== gamma-Aminobutyric acid ==

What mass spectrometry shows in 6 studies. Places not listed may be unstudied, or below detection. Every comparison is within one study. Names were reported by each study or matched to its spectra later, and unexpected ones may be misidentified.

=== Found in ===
• heart (Mus musculus)	2 studies
• feces (Homo sapiens)	1 study
• amygdala (Mus musculus)	1 study
• hippocampus (Mus musculus)	1 study
• cultured cells (Synechococcus elongatus)	1 study
• tadpole (Xenopus tropicalis)	1 study
• tail (Xenopus tropicalis)	1 study

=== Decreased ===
• LPS (1 mg/kg, 18 h) vs sham control, in hearts of aged (24-month-old) male C57BL/6J mice: 1.9-fold (n=5)
• LPS (3 mg/kg, 18 h) vs sham control, in hearts of young adult (10-week-old) male C57BL/6J mice: 1.5-fold (n=6)